Rattus norvegicus Ifitm2, Interferon induced transmembrane protein 2

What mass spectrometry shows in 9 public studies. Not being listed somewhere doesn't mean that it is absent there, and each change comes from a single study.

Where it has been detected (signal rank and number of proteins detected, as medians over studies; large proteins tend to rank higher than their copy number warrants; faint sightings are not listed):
- cultured neuronal cells	no. 730 of 6300 (1 study)
- bone marrow mesenchymal stromal cells	no. 1800 of 7300 (1 study)
- prostate	no. 1800 of 3900 (1 study)
- R28 cells	no. 2500 of 4200 (1 study)
- INS-1 cells	no. 3300 of 5000 (1 study)
- glomerulus	no. 4200 of 6200 (1 study)

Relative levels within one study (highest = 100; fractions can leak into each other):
- microvascular fragment spheroids 100, tumor cell spheroids 49, angiotumoroids 45

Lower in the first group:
- angiotumoroid (tumor cells plus microvascular fragments) vs microvascular fragment spheroid [angiotumoroids of primary rat breast tumor cells co-cultured with adipose-derived microvascular fragments in low-attachment culture vs spheroids of rat adipose-derived microvascular fragments grown in low-attachment culture]: 2.2× (n=4)
- 1 day of differentiation vs undifferentiated myoblasts [membrane-enriched fraction of rat L6 myoblast cell line differentiated into myotubes]: 1.4× (n=3)
- 3 days of differentiation vs undifferentiated myoblasts [membrane-enriched fraction of rat L6 myoblast cell line differentiated into myotubes]: 1.8× (n=3)
- 7-day myotubes vs undifferentiated myoblasts [membrane-enriched fraction of rat L6 myoblast cell line differentiated into myotubes]: 2.2× (n=3)
- iE-DAP (24 h) vs untreated [rat alveolar macrophage NR8383 cells]: 2.4× (n=4)